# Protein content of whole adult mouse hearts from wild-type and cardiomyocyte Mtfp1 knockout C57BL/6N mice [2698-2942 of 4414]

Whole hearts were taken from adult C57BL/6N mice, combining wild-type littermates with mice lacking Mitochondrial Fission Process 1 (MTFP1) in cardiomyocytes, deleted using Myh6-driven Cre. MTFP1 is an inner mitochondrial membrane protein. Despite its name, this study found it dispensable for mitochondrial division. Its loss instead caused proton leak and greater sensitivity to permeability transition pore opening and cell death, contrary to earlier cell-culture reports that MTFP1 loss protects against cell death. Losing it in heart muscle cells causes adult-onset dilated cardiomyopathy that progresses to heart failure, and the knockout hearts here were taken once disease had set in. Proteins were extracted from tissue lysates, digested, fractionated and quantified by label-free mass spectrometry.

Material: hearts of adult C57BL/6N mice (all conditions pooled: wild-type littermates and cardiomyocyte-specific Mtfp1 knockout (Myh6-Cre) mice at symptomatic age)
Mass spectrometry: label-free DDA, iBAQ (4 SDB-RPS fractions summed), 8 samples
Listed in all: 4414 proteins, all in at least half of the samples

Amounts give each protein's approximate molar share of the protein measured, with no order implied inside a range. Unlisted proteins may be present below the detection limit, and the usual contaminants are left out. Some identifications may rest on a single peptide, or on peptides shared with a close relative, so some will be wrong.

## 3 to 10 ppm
Agfg1 [Q8K2K6]; Alkbh3 [Q8K1E6]; Atp6v1d [P57746]; Cdc37l1 [Q9CZP7]; Cdkn1b [P46414]; Celf1 [P28659]; Cetn2/Cetn1 [Q9R1K9]; Clns1a [Q61189]; Cmya5 [Q70KF4]; Csl [Q80X68]; Cspg4 [Q8VHY0]; Dars2 [Q8BIP0]; Dennd5b [A2RSQ0]; Dusp28 [Q8BTR5]; Esyt2 [Q3TZZ7]; Fam98b [Q80VD1]; Fitm1 [Q91V79]; Foxred1 [Q3TQB2].
Ighv1-82 [A0A0B4J1J7]; Msrb1 [Q9JLC3]; Nppb [P40753]; Nup93 [Q8BJ71]; Oga [Q9EQQ9]; Pgpep1 [Q9ESW8]; Pip4p2 [Q9CZX7]; Ppp1r14a [Q91VC7]; Pspc1 [Q8R326]; Uncharacterized protein FLJ45252 homolog (Q6PIU9); Raph1 [F2Z4B7]; Rps6ka3 [P18654]; Sharpin [Q91WA6]; Slc25a10 [Q9QZD8]; Slc7a5 [Q9Z127]; Smpdl3a [P70158]; Snrpc [Q62241]; Stxbp3 [Q60770].
Ubap2 [Q91VX2]; Ubr4 [A2AN08]; Wars2 [Q9CYK1]; Ybx2 [Q9Z2C8].

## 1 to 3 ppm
Acot8 [P58137]; Acox3 [Q9EPL9]; Actg2 [P63268]; Adprs [Q8CG72]; Afg3l1 [Q920A7]; Agps [Q8C0I1]; Ahnak2 [F7CVJ5]; Alkbh7 [Q9D6Z0].
Alpk3 [Q924C5]; Angel2 [Q8K1C0]; Antkmt [Q501J2]; Ap1s2 [Q9DB50]; Ap3d1 [O54774]; Arf6 [P62331]; Armt1 [A6H630]; Asb2 [Q8K0L0].
Atg16l1 [Q8C0J2]; Atp5a1 [D3Z6F5]; Babam1 [Q3UI43]; Babam2 [Q8K3W0]; Bag1 [Q60739]; Bloc1s2 [Q9CWG9]; Bod1 [Q5SQY2]; Borcs5 [Q9D920].
C4bpa [P08607]; Ca4 [Q64444]; Ccs [Q9WU84]; Cd38 [P56528]; Cfhr4 [E9PUM5]; Ciao1 [Q99KN2]; Ciao2b [Q9D187]; Cmtm6 [Q9CZ69].
Cnn2 [Q08093]; Cnp [P16330]; Cnpy3 [Q9DAU1]; Commd10 [Q8JZY2]; Cops7b [Q8BV13]; Coro7 [Q9D2V7]; Cox11 [Q6P8I6]; Cpn1 [Q9JJN5].
Cpsf6 [Q6NVF9]; Cryl1 [Q99KP3]; Csdc2 [Q91YQ3]; Ctage5 [H3BKL6]; Cyfip1 [Q7TMB8]; Dab2 [P98078]; Dcxr [Q91X52]; Ddx46 [Q569Z5].
Dek [Q7TNV0]; Dgat1 [Q9Z2A7]; Dnajc7 [Q9QYI3]; Dpm1 [O70152]; Ehhadh [Q9DBM2]; Eif2b1 [Q99LC8]; Eif2b3 [B1AUN2]; Elavl1 [P70372].
Enah [Q03173]; Eng [Q63961]; Epb42 [P49222]; Eral1 [Q9CZU4]; Esam [Q925F2]; Fam185a [Q7TPD2]; Fcgrt [Q61559]; Fntb [Q8K2I1].
Frmd8 [Q3UFK8]; Gfod1 [Q3UHD2]; Ghdc [Q99J23]; Gmpr2 [Q99L27]; Gnai3 [Q9DC51]; Gnao1 [P18872]; Gnl1 [P36916]; Gpam [Q61586].
Gripap1 [Q8VD04]; Grn [P28798]; Gstt3 [Q99L20]; Gtf2i [Q9ESZ8]; Hax1 [O35387]; Hemk2 [Q6SKR2]; Hsd17b7 [O88736]; Hspa2 [P17156].
Huwe1 [Q7TMY8]; Ighv9-4 [A0A075B5S9]; Igkv8-24 [A0A140T8P5]; Igkv8-30 [A0A140T8M3]; Iglc2/Iglc3 [P01844]; Igtp [Q9DCE9]; Iigp1 [Q9QZ85]; Ilvbl [Q8BU33].
Ipo9 [Q91YE6]; Isoc2b [Q9DCC7]; Itih3 [Q61704]; Itm2b [O89051]; Kank3 [Q9Z1P7]; Kcmf1 [Q80UY2]; Kcnj11 [Q61743]; Klc4 [Q9DBS5].
Lactb [Q9EP89]; Lifr [P42703]; Lmo7 [F6TFN2]; Lpgat1 [Q91YX5]; Lsm4 [Q9QXA5]; Lsm7 [Q9CQQ8]; Lxn [P70202]; Mecp2 [Q9Z2D6].
Mical1 [Q8VDP3]; Mtpap [Q9D0D3]; Mtrex [Q9CZU3]; Mtrf1l [Q8BJU9]; Myct1 [Q8R411]; Myh11 [O08638]; Myh14 [Q6URW6]; Naga [Q9QWR8].
Nars2 [Q8BGV0]; Nck1 [Q99M51]; Necap1 [Q9CR95]; Nherf1 [P70441]; Nln [Q91YP2]; Nrdc [Q8BHG1]; Nudcd3 [Q8R1N4]; Nudt16 [Q6P3D0].
Nudt21 [Q9CQF3]; Otulin [Q3UCV8]; P4ha1 [Q60715]; Pabpc4l [G5E8X2]; Pals2 [Q9JLB0]; Pbxip1 [Q3TVI8]; Pde12 [Q3TIU4]; Pde1c [Q64338].
Pip4k2b [Q80XI4]; Plbd1 [Q8VCI0]; Plxnb2 [B2RXS4]; Pnpla8 [Q8K1N1]; Ppm1k [Q8BXN7]; Ppp6r1 [Q7TSI3]; Prepl [Q8C167]; Prkg1 [P0C605].
Prpsap2 [Q8R574]; Psip1 [Q99JF8]; Psmd10 [Q9Z2X2]; Psme3 [P61290]; Psmg2 [Q9EST4]; Puf60 [Q3UEB3]; Pym1 [Q8CHP5]; Qsox1 [Q8BND5].
Rab24 [P35290]; Rab3ip [Q68EF0]; Rab4a [P56371]; Ranbp9 [P69566]; Rnaset2b/Rnaset2a [C0HKG6]; Rprd1b [Q9CSU0]; Rrm2b [Q6PEE3]; Scfd1 [Q8BRF7].
Sdf2 [Q9DCT5]; Sec23ip [Q6NZC7]; Sec24b [Q80ZX0]; Serpinf1 [P97298]; Slc25a24 [Q8BMD8]; Slc38a2 [Q8CFE6]; Slc3a2 [P10852]; Smyd5 [Q3TYX3].
Snap47 [Q8R570]; Snrnp70 [Q62376]; Spag7 [Q7TNE3]; Srsf11 [Q3UIX4]; Srsf4 [Q8VE97]; Stk38 [Q91VJ4]; Strn4 [P58404]; Stt3a [P46978].
Stt3b [Q3TDQ1]; Stx4 [P70452]; Syngr2 [O55101]; Tapbp [Q9R233]; TCAIM [Q66JZ4]; Thap4 [Q6P3Z3]; Thy1 [P01831]; Tjp1 [P39447].
Tmem126b [Q9D1R1]; Tnpo3 [Q6P2B1]; Tor1b [Q9ER41]; Tprg1l [Q9DBS2]; Trappc6b [Q9D289]; Tsnax [Q9QZE7]; Ttc1 [Q91Z38]; Ttll12 [Q3UDE2].
Txndc9 [Q9CQ79]; U2af2 [P26369]; Uap1l1 [Q3TW96]; Uba6 [Q8C7R4]; Ube2h [P62257]; Ube2o [Q6ZPJ3]; Ubqln2 [Q9QZM0]; Upp1 [P52624].
Usp10 [P52479]; Usp47 [Q8BY87]; Vps13c [Q8BX70]; Vps26b [Q8C0E2]; Vps26c [O35075]; Vps37b [Q8R0J7]; Wasl [Q91YD9]; Wdfy1 [E9Q4P1].
Xpnpep3 [B7ZMP1]; Zc3h15 [Q3TIV5]; Zfand6 [Q9DCH6]; Znf706 [Q9D115]; Znrd2 [P56873].